## PP_0127 (Thiol:disulfide interchange protein) in Pseudomonas putida

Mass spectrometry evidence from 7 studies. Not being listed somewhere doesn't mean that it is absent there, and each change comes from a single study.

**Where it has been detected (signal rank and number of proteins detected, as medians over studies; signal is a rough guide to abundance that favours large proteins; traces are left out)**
- cultured cells — #700 of 1800 (7 studies, 590 to 1100)

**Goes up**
- Pseudomonas putida KT2440 wild-type cells carrying plasmid pTE518 | 1 g/L isoprenol vs glucose | 2-fold (n=2)
- Pseudomonas putida KT2440 wild-type cells carrying plasmid pTE518 | 2 g/L isoprenol vs glucose | 1.8-fold (n=2)

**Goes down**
- Pseudomonas putida KT2440 wild-type strain cultures | glucose with acetate vs glucose alone | 4.1-fold (n=3)
- genome-reduced Pseudomonas putida KT2440 SEM1.4 cells grown on acetate minimal medium | acetate-evolved clone vs parental strain, both grown in 100 mM acetate | 5.7-fold (n=4)
- genome-reduced Pseudomonas putida KT2440 SEM1.4 cells grown on acetate minimal medium | gacA E197K and fabB L77P double mutant vs parental strain, both grown in 100 mM acetate | 2.8-fold (n=4)